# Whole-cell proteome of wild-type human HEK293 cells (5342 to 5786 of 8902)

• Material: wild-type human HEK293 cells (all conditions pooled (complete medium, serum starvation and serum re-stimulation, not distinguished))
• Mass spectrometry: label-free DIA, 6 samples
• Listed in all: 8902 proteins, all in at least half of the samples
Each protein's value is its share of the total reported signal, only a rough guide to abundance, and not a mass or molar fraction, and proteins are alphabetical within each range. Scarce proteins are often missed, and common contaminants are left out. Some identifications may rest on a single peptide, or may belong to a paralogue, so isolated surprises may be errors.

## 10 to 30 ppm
• AAK1 AP2-associated protein kinase 1
• ABHD6 Monoacylglycerol lipase ABHD6
• ABR Active breakpoint cluster region-related protein
• ACTMAP Actin maturation protease
• ACVR1B Activin receptor type-1B
• ADAT3 Probable inactive tRNA-specific adenosine deaminase-like protein 3
• ADCY6 Adenylate cyclase type 6
• AFAP1 Actin filament-associated protein 1
• AGAP3 Arf-GAP with GTPase, ANK repeat and PH domain-containing protein 3
• AKAP10 A-kinase anchor protein 10, mitochondrial
• AKAP11 A-kinase anchor protein 11
• AKR1C1 Aldo-keto reductase family 1 member C1
• ALG1 Chitobiosyldiphosphodolichol beta-mannosyltransferase
• ANK2 Ankyrin-2
• ANKRD11 Ankyrin repeat domain-containing protein 11
• ANKRD28 Serine/threonine-protein phosphatase 6 regulatory ankyrin repeat subunit A
• ANKRD39 Ankyrin repeat domain-containing protein 39
• ANO10 Anoctamin-10
• ANTXR2 Anthrax toxin receptor 2
• APLF Aprataxin and PNK-like factor
• ARFRP1 ADP-ribosylation factor-related protein 1
• ARHGEF12 Rho guanine nucleotide exchange factor 12
• ARHGEF5 Rho guanine nucleotide exchange factor 5
• ARIH2 E3 ubiquitin-protein ligase ARIH2
• ARL6IP1 ADP-ribosylation factor-like protein 6-interacting protein 1
• ARL6IP4 ADP-ribosylation factor-like protein 6-interacting protein 4
• ARL8B ADP-ribosylation factor-like protein 8B
• ARMC8 Armadillo repeat-containing protein 8
• ARPIN Arpin
• ARSB Arylsulfatase B
• ARVCF Splicing regulator ARVCF
• ASF1A Histone chaperone ASF1A
• ATAD5 ATPase family AAA domain-containing protein 5
• ATP7B Copper-transporting ATPase 2
• B4GALT6 Beta-1,4-galactosyltransferase 6
• BAG4 BAG family molecular chaperone regulator 4
• BANP Protein BANP
• BCAR1 Breast cancer anti-estrogen resistance protein 1
• BCL2L1 Bcl-2-like protein 1
• BCL2L2 Bcl-2-like protein 2
• BCR Breakpoint cluster region protein
• BIN3 Bridging integrator 3
• BLOC1S4 Biogenesis of lysosome-related organelles complex 1 subunit 4
• BOLA3 BolA-like protein 3
• BORCS7 BLOC-1-related complex subunit 7
• BUB1B Mitotic checkpoint serine/threonine-protein kinase BUB1 beta
• BUD23 18S rRNA (guanine-N(7))-methyltransferase
• C19orf25 UPF0449 protein C19orf25
• C1GALT1 Glycoprotein-N-acetylgalactosamine 3-beta-galactosyltransferase 1
• C1GALT1C1 C1GALT1-specific chaperone 1
• C1orf198 Uncharacterized protein C1orf198
• CABLES1 CDK5 and ABL1 enzyme substrate 1
• CARS2 Probable cysteine--tRNA ligase, mitochondrial
• CASP8AP2 CASP8-associated protein 2
• CBR4 3-oxoacyl-[acyl-carrier-protein] reductase
• CCDC50 Coiled-coil domain-containing protein 50
• CCDC71L Coiled-coil domain-containing protein 71L
• CCDC83 Coiled-coil domain-containing protein 83
• CCNT2 Cyclin-T2
• CCNY Cyclin-Y
• CDC25C M-phase inducer phosphatase 3
• CDC42EP4 Cdc42 effector protein 4
• CDC6 Cell division control protein 6 homolog
• CDH1 Cadherin-1
• CDON Cell adhesion molecule-related/down-regulated by oncogenes
• CEBPB CCAAT/enhancer-binding protein beta
• CEBPZOS Protein CEBPZOS
• CECR2 Chromatin remodeling regulator CECR2
• CEP350 Centrosome-associated protein 350
• CHKA Choline kinase alpha
• CHML Rab proteins geranylgeranyltransferase component A 2
• CKS2 Cyclin-dependent kinases regulatory subunit 2
• CNPY4 Protein canopy homolog 4
• COBLL1 Cordon-bleu protein-like 1
• COL18A1 Collagen alpha-1(XVIII) chain
• COMMD8 COMM domain-containing protein 8
• COPRS Coordinator of PRMT5 and differentiation stimulator
• COQ6 Ubiquinone biosynthesis monooxygenase COQ6, mitochondrial
• COX15 Heme A synthase COX15
• COX20 Cytochrome c oxidase assembly protein COX20, mitochondrial
• COX7A2L Cytochrome c oxidase subunit 7A2-like, mitochondrial
• CPEB4 Cytoplasmic polyadenylation element-binding protein 4
• CPLANE1 Ciliogenesis and planar polarity effector 1
• CRIM1 Cysteine-rich motor neuron 1 protein
• CRTC2 CREB-regulated transcription coactivator 2
• CTDP1 RNA polymerase II subunit A C-terminal domain phosphatase
• CTU1 Cytoplasmic tRNA 2-thiolation protein 1
• CYB5R4 Cytochrome b5 reductase 4
• CYP4X1 Cytochrome P450 4X1
• DDX19B ATP-dependent RNA helicase DDX19B
• DDX28 Probable ATP-dependent RNA helicase DDX28
• DESI2 Deubiquitinase DESI2
• DGKE Diacylglycerol kinase epsilon
• DIAPH3 Protein diaphanous homolog 3
• DIP2C Disco-interacting protein 2 homolog C
• DIS3L2 DIS3-like exonuclease 2
• DMAC2L ATP synthase subunit s, mitochondrial
• DNAJB14 DnaJ homolog subfamily B member 14
• DNAJC12 DnaJ homolog subfamily C member 12
• DOCK1 Dedicator of cytokinesis protein 1
• DOCK3 Dedicator of cytokinesis protein 3
• DTX3L E3 ubiquitin-protein ligase DTX3L
• DUSP9 Dual specificity protein phosphatase 9
• E2F6 Transcription factor E2F6
• EBF3 Transcription factor COE3
• ECSIT Evolutionarily conserved signaling intermediate in Toll pathway, mitochondrial
• EEF1AKMT1 EEF1A lysine methyltransferase 1
• EEPD1 Endonuclease/exonuclease/phosphatase family domain-containing protein 1
• EFNB2 Ephrin-B2
• EFR3A Protein EFR3 homolog A
• EGFR Epidermal growth factor receptor
• EIF2AK4 eIF-2-alpha kinase GCN2
• EIF4EBP1 Eukaryotic translation initiation factor 4E-binding protein 1
• EIF4EBP2 Eukaryotic translation initiation factor 4E-binding protein 2
• ELOVL5 Very long chain fatty acid elongase 5
• ELP4 Elongator complex protein 4
• EMC9 ER membrane protein complex subunit 9
• EMP3 Epithelial membrane protein 3
• ENPP1 Ectonucleotide pyrophosphatase/phosphodiesterase family member 1
• EPCAM Epithelial cell adhesion molecule
• ERG28 Ergosterol biosynthetic protein 28 homolog
• ERGIC2 Endoplasmic reticulum-Golgi intermediate compartment protein 2
• EXTL2 Exostosin-like 2
• FAM120B Constitutive coactivator of peroxisome proliferator-activated receptor gamma
• FAM177A1 Protein FAM177A1
• FAM241A Uncharacterized protein FAM241A
• FAM50B Protein FAM50B
• FAR2 Fatty acyl-CoA reductase 2
• FBXL18 F-box/LRR-repeat protein 18
• FHL3 Four and a half LIM domains protein 3
• FITM2 Acyl-coenzyme A diphosphatase FITM2
• FIZ1 Flt3-interacting zinc finger protein 1
• FKBPL FK506-binding protein-like
• FMNL3 Formin-like protein 3
• FNBP1 Formin-binding protein 1
• FNTB Protein farnesyltransferase subunit beta
• FOXRED1 FAD-dependent oxidoreductase domain-containing protein 1
• FSHR Follicle-stimulating hormone receptor
• FURIN Furin
• FZR1 Fizzy-related protein homolog
• GAL Galanin peptides
• GALNT11 Polypeptide N-acetylgalactosaminyltransferase 11
• GARRE1 Granule associated Rac and RHOG effector protein 1
• GEMIN2 Gem-associated protein 2
• GEMIN8 Gem-associated protein 8
• GET1 Guided entry of tail-anchored proteins factor 1
• GGA1 ADP-ribosylation factor-binding protein GGA1
• GK2 Glycerol kinase 2
• GLTP Glycolipid transfer protein
• GMEB1 Glucocorticoid modulatory element-binding protein 1
• GOLM1 Golgi membrane protein 1
• GPALPP1 GPALPP motifs-containing protein 1
• GPC1 Glypican-1
• GPN3 GPN-loop GTPase 3
• GPR108 Protein GPR108
• GPR89A/GPR89B Golgi pH regulator A
• GRIPAP1 GRIP1-associated protein 1
• GTF2E1 General transcription factor IIE subunit 1
• GTF2F1 General transcription factor IIF subunit 1
• GTF2H5 General transcription factor IIH subunit 5
• GTSE1 G2 and S phase-expressed protein 1
• H2AC20/H2AC18 Histone H2A type 2-C
• HACD2 Very-long-chain (3R)-3-hydroxyacyl-CoA dehydratase 2
• HAUS5 HAUS augmin-like complex subunit 5
• HEATR6 HEAT repeat-containing protein 6
• HIF1AN Hypoxia-inducible factor 1-alpha inhibitor
• HMCES Abasic site processing protein HMCES
• HMMR Hyaluronan mediated motility receptor
• HPS3 BLOC-2 complex member HPS3
• HPS6 BLOC-2 complex member HPS6
• HPSE Heparanase
• HSF1 Heat shock factor protein 1
• HSPB1 Heat shock protein beta-1
• IFNAR1 Interferon alpha/beta receptor 1
• IL17RA Interleukin-17 receptor A
• ILRUN Protein ILRUN
• ING3 Inhibitor of growth protein 3
• INO80 Chromatin-remodeling ATPase INO80
• INPP4A Inositol polyphosphate-4-phosphatase type I A
• IQCB1 IQ calmodulin-binding motif-containing protein 1
• IQGAP3 Ras GTPase-activating-like protein IQGAP3
• ITGA3 Integrin alpha-3
• JMY Junction-mediating and -regulatory protein
• JPH1 Junctophilin-1
• KANSL2 KAT8 regulatory NSL complex subunit 2
• KAT8 Histone acetyltransferase KAT8
• KCTD18 BTB/POZ domain-containing protein KCTD18
• KCTD9 BTB/POZ domain-containing protein KCTD9
• KDM5B Lysine-specific demethylase 5B
• KIRREL1 Kin of IRRE-like protein 1
• KIT Mast/stem cell growth factor receptor Kit
• KLHL36 Kelch-like protein 36
• KMT2E Inactive histone-lysine N-methyltransferase 2E
• KMT5C Histone-lysine N-methyltransferase KMT5C
• LPGAT1 Acyl-CoA:lysophosphatidylglycerol acyltransferase 1
• LRCH3 DISP complex protein LRCH3
• LRIG3 Leucine-rich repeats and immunoglobulin-like domains protein 3
• LRP12 Low-density lipoprotein receptor-related protein 12
• LRP2 Low-density lipoprotein receptor-related protein 2
• LYST Lysosomal-trafficking regulator
• MAEA E3 ubiquitin-protein transferase MAEA
• MAGI1 Membrane-associated guanylate kinase, WW and PDZ domain-containing protein 1
• MAGI3 Membrane-associated guanylate kinase, WW and PDZ domain-containing protein 3
• MAL2 Protein MAL2
• MAN1A2 Mannosyl-oligosaccharide 1,2-alpha-mannosidase IB
• MAPT Microtubule-associated protein tau
• MBD1 Methyl-CpG-binding domain protein 1
• MBD2 Methyl-CpG-binding domain protein 2
• MCRS1 Microspherule protein 1
• MEA1 Male-enhanced antigen 1
• MECOM Histone-lysine N-methyltransferase MECOM
• MECR Enoyl-[acyl-carrier-protein] reductase, mitochondrial
• MED13 Mediator of RNA polymerase II transcription subunit 13
• MED30 Mediator of RNA polymerase II transcription subunit 30
• MED7 Mediator of RNA polymerase II transcription subunit 7
• MGST3 Glutathione S-transferase 3, mitochondrial
• MINDY2 Ubiquitin carboxyl-terminal hydrolase MINDY-2
• MLLT3 Protein AF-9
• MNAT1 CDK-activating kinase assembly factor MAT1
• MRPS21 Small ribosomal subunit protein bS21m
• MSRB2 Methionine-R-sulfoxide reductase B2, mitochondrial
• MT-ND4 NADH-ubiquinone oxidoreductase chain 4
• MTERF3 Transcription termination factor 3, mitochondrial
• MTMR4 Phosphatidylinositol-3,5-bisphosphate 3-phosphatase MTMR4
• MTO1 5-taurinomethyluridine-[tRNA] synthase subunit MTO1, mitochondrial
• MXRA7 Matrix-remodeling-associated protein 7
• NAA30 N-alpha-acetyltransferase 30
• NAF1 H/ACA ribonucleoprotein complex non-core subunit NAF1
• NAP1L2 Nucleosome assembly protein 1-like 2
• NARF Nuclear prelamin A recognition factor
• NAT1 Arylamine N-acetyltransferase 1
• NCAPD3 Condensin-2 complex subunit D3
• NDUFA3 NADH dehydrogenase [ubiquinone] 1 alpha subcomplex subunit 3
• NDUFV3 NADH dehydrogenase [ubiquinone] flavoprotein 3, mitochondrial
• NEDD4 E3 ubiquitin-protein ligase NEDD4
• NEURL4 Neuralized-like protein 4
• NFX1 Transcriptional repressor NF-X1
• NLRX1 NLR family member X1
• NMB Neuromedin-B
• NOS1AP Carboxyl-terminal PDZ ligand of neuronal nitric oxide synthase protein
• NRCAM Neuronal cell adhesion molecule
• NSUN3 tRNA (cytosine(34)-C(5))-methyltransferase, mitochondrial
• NTN1 Netrin-1
• NUBPL Iron-sulfur cluster transfer protein NUBPL
• NUDT8 Mitochondrial coenzyme A diphosphatase NUDT8
• NUSAP1 Nucleolar and spindle-associated protein 1
• NXT1 NTF2-related export protein 1
• OFD1 Centriole and centriolar satellite protein OFD1
• OIP5 Protein Mis18-beta
• OSBPL6 Oxysterol-binding protein-related protein 6
• P3H4 Endoplasmic reticulum protein SC65
• PACC1 Proton-activated chloride channel
• PALM2AKAP2 PALM2-AKAP2 fusion protein
• PANX1 Pannexin-1
• PARVA Alpha-parvin
• PATZ1 POZ-, AT hook-, and zinc finger-containing protein 1
• PCDHGC3 Protocadherin gamma-C3
• PCGF2 Polycomb group RING finger protein 2
• PCGF3 Polycomb group RING finger protein 3
• PCTP Phosphatidylcholine transfer protein
• PCYOX1L Prenylcysteine oxidase 1-like
• PDCD2 Programmed cell death protein 2
• PFKFB2 6-phosphofructo-2-kinase/fructose-2,6-bisphosphatase 2
• PGGT1B Geranylgeranyl transferase type-1 subunit beta
• PGS1 CDP-diacylglycerol--glycerol-3-phosphate 3-phosphatidyltransferase, mitochondrial
• PHACTR4 Phosphatase and actin regulator 4
• PHF19 PHD finger protein 19
• PHF21A PHD finger protein 21A
• PHKA1 Phosphorylase b kinase regulatory subunit alpha, skeletal muscle isoform
• PIK3R1 Phosphatidylinositol 3-kinase regulatory subunit alpha
• PIR Pirin
• PITPNA Phosphatidylinositol transfer protein alpha isoform
• PLD6 Mitochondrial cardiolipin hydrolase
• PNMA1 Paraneoplastic antigen Ma1
• PODXL2 Podocalyxin-like protein 2
• POLB DNA polymerase beta
• POLE2 DNA polymerase epsilon subunit 2
• POLR2M DNA-directed RNA polymerase II subunit GRINL1A
• POLR3G DNA-directed RNA polymerase III subunit RPC7
• POP7 Ribonuclease P protein subunit p20
• POU2F1 POU domain, class 2, transcription factor 1
• PPOX Protoporphyrinogen oxidase
• PPP1R13L RelA-associated inhibitor
• PPP6R2 Serine/threonine-protein phosphatase 6 regulatory subunit 2
• PRDM10 PR domain zinc finger protein 10
• PRKAA2 5'-AMP-activated protein kinase catalytic subunit alpha-2
• PRORP Mitochondrial ribonuclease P catalytic subunit
• PROX1 Prospero homeobox protein 1
• PRR11 Proline-rich protein 11
• PSD3 PH and SEC7 domain-containing protein 3
• PTCD1 Pentatricopeptide repeat-containing protein 1, mitochondrial
• PTCD2 Pentatricopeptide repeat-containing protein 2, mitochondrial
• PTDSS2 Phosphatidylserine synthase 2
• PTPRA Receptor-type tyrosine-protein phosphatase alpha
• PTPRJ Receptor-type tyrosine-protein phosphatase eta
• PTPRM Receptor-type tyrosine-protein phosphatase mu
• PXK PX domain-containing protein kinase-like protein
• QPCTL Glutaminyl-peptide cyclotransferase-like protein
• QTRT1 Queuine tRNA-ribosyltransferase catalytic subunit 1
• R3HCC1 R3H and coiled-coil domain-containing protein 1
• RAB31 Ras-related protein Rab-31
• RAB3IP Rab-3A-interacting protein
• RAB4B Ras-related protein Rab-4B
• RAB6D Ras-related protein Rab-6D
• RABEPK Rab9 effector protein with kelch motifs
• RABGEF1 Rab5 GDP/GTP exchange factor
• RALGAPA1 Ral GTPase-activating protein subunit alpha-1
• RBSN Rabenosyn-5
• RCC1L RCC1-like G exchanging factor-like protein
• RDH10 Retinol dehydrogenase 10
• REEP6 Receptor expression-enhancing protein 6
• RELT Tumor necrosis factor receptor superfamily member 19L
• RHOBTB3 Rho-related BTB domain-containing protein 3
• RIOK3 Serine/threonine-protein kinase RIO3
• RMI1 RecQ-mediated genome instability protein 1
• RNF130 E3 ubiquitin-protein ligase RNF130
• RP9 Retinitis pigmentosa 9 protein
• RPIA Ribose-5-phosphate isomerase
• RPP25 Ribonuclease P protein subunit p25
• RSBN1 Lysine-specific demethylase 9
• SAPCD2 Suppressor APC domain-containing protein 2
• SATB1 DNA-binding protein SATB1
• SBNO2 Protein strawberry notch homolog 2
• SCAP Sterol regulatory element-binding protein cleavage-activating protein
• SDE2 Splicing regulator SDE2
• SDHAF4 Succinate dehydrogenase assembly factor 4, mitochondrial
• SDR39U1 Epimerase family protein SDR39U1
• SEC22A Vesicle-trafficking protein SEC22a
• SEMA6D Semaphorin-6D
• SEPTIN10 Septin-10
• SESN1 Sestrin-1
• SETD7 Histone-lysine N-methyltransferase SETD7
• SFMBT1 Scm-like with four MBT domains protein 1
• SFXN2 Sideroflexin-2
• SFXN4 Sideroflexin-4
• SH3BP1 SH3 domain-binding protein 1
• SHKBP1 SH3KBP1-binding protein 1
• SHPK Sedoheptulokinase
• SIPA1L1 Signal-induced proliferation-associated 1-like protein 1
• SIRT6 NAD-dependent protein deacylase sirtuin-6
• SLC15A4 Solute carrier family 15 member 4
• SLC29A1 Equilibrative nucleoside transporter 1
• SLC30A7 Zinc transporter 7
• SLC39A14 Metal cation symporter ZIP14
• SLC39A6 Zinc transporter ZIP6
• SLC41A3 Solute carrier family 41 member 3
• SLC7A8 Large neutral amino acids transporter small subunit 2
• SLC9A1 Sodium/hydrogen exchanger 1
• SMAD3 Mothers against decapentaplegic homolog 3
• SMG1 Serine/threonine-protein kinase SMG1
• SNX11 Sorting nexin-11
• SNX7 Sorting nexin-7
• SORBS2 Sorbin and SH3 domain-containing protein 2
• SPHK1 Sphingosine kinase 1
• SPTY2D1 Protein SPT2 homolog
• SRSF8 Serine/arginine-rich splicing factor 8
• SRXN1 Sulfiredoxin-1
• SSNA1 Microtubule nucleation factor SSNA1
• STARD3 StAR-related lipid transfer protein 3
• STARD3NL STARD3 N-terminal-like protein
• STAT5B Signal transducer and activator of transcription 5B
• STK33 Serine/threonine-protein kinase 33
• STOML1 Stomatin-like protein 1
• STXBP5 Syntaxin-binding protein 5
• SUOX Sulfite oxidase, mitochondrial
• SUPT7L STAGA complex 65 subunit gamma
• SWAP70 Switch-associated protein 70
• SYP Synaptophysin
• SYT1 Synaptotagmin-1
• TADA2B Transcriptional adapter 2-beta
• TAF1B TATA box-binding protein-associated factor RNA polymerase I subunit B
• TAF5L TAF5-like RNA polymerase II p300/CBP-associated factor-associated factor 65 kDa subunit 5L
• TAF6L TAF6-like RNA polymerase II p300/CBP-associated factor-associated factor 65 kDa subunit 6L
• TAF8 Transcription initiation factor TFIID subunit 8
• TANC1 Protein TANC1
• TANC2 Protein TANC2
• TAPT1 Transmembrane anterior posterior transformation protein 1 homolog
• TARBP1 tRNA (guanosine(18)-2'-O)-methyltransferase TARBP1
• TBCEL Tubulin-specific chaperone cofactor E-like protein
• TBP TATA-box-binding protein
• TCEAL4 Transcription elongation factor A protein-like 4
• TCF25 Ribosome quality control complex subunit TCF25
• TEC Tyrosine-protein kinase Tec
• TENM3 Teneurin-3
• TEX2 Testis-expressed protein 2
• TFDP1 Transcription factor Dp-1
• TGFBR2 TGF-beta receptor type-2
• THNSL1 Threonine synthase-like 1
• TIMP1 Metalloproteinase inhibitor 1
• TIMP3 Metalloproteinase inhibitor 3
• TLE5 TLE family member 5
• TLK2 Serine/threonine-protein kinase tousled-like 2
• TMEM126B Complex I assembly factor TMEM126B, mitochondrial
• TMEM161A Transmembrane protein 161A
• TMEM164 Transmembrane protein 164
• TMEM179B Transmembrane protein 179B
• TMEM209 Transmembrane protein 209
• TMEM223 Transmembrane protein 223
• TMEM237 Transmembrane protein 237
• TMEM63A Mechanosensitive cation channel TMEM63A
• TNFRSF21 Tumor necrosis factor receptor superfamily member 21
• TOP3B DNA topoisomerase 3-beta-1
• TPRG1L Tumor protein p63-regulated gene 1-like protein
• TRAF7 E3 ubiquitin-protein ligase TRAF7
• TRAFD1 TRAF-type zinc finger domain-containing protein 1
• TRIAP1 TP53-regulated inhibitor of apoptosis 1
• TRIM21 E3 ubiquitin-protein ligase TRIM21
• TRIP11 Thyroid receptor-interacting protein 11
• TRMT5 tRNA (guanine(37)-N(1))-methyltransferase
• TRPC4AP Short transient receptor potential channel 4-associated protein
• TSC2 Tuberin
• TSPAN10 Tetraspanin-10
• TSR2 Pre-rRNA-processing protein TSR2 homolog
• TTC17 Tetratricopeptide repeat protein 17
• TUSC2 Tumor suppressor candidate 2
• UCK1 Uridine-cytidine kinase 1
• UCKL1 Uridine-cytidine kinase-like 1
• UIMC1 BRCA1-A complex subunit RAP80
• USF2 Upstream stimulatory factor 2
• USP13 Ubiquitin carboxyl-terminal hydrolase 13
• USP46 Ubiquitin carboxyl-terminal hydrolase 46
• VCPIP1 Deubiquitinating protein VCPIP1
• VHL von Hippel-Lindau disease tumor suppressor
• VPS28 Vacuolar protein sorting-associated protein 28 homolog
• VRK2 Serine/threonine-protein kinase VRK2
• VTI1B Vesicle transport through interaction with t-SNAREs homolog 1B
• WASHC2A WASH complex subunit 2A
• WBP4 WW domain-binding protein 4
• WDR4 tRNA (guanine-N(7)-)-methyltransferase non-catalytic subunit WDR4
• WDR73 Integrator complex assembly factor WDR73
• WDR81 WD repeat-containing protein 81
• WRN Bifunctional 3'-5' exonuclease/ATP-dependent helicase WRN
• XKR8 XK-related protein 8
• YAE1 Protein YAE1 homolog
• YIPF6 Protein YIPF6
• YOD1 Ubiquitin thioesterase OTU1
• YPEL5 Protein yippee-like 5
• ZBTB2 Zinc finger and BTB domain-containing protein 2
• ZBTB40 Zinc finger and BTB domain-containing protein 40
• ZHX2 Zinc fingers and homeoboxes protein 2
• ZNF367 Zinc finger protein 367
• ZNF516 Zinc finger protein 516
• ZNRF2 E3 ubiquitin-protein ligase ZNRF2
• ZWILCH Protein zwilch homolog
• ZWINT Outer kinetochore KNL1 complex subunit ZWINT